PA14_40860 (Putative sterol carrier protein) in Pseudomonas aeruginosa [A0A0H2Z9S0]

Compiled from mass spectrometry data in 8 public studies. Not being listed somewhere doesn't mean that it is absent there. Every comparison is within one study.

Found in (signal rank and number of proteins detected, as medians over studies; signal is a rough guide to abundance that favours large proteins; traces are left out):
pellicle biofilm [no. 210 of 1800 (1 study)]
cultured cells [no. 660 of 2400 (7 studies, 330 to 1200)]

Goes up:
10 h vs 1 h of growth, in Pseudomonas aeruginosa PA14 liquid cultures: 2.5x (n=4)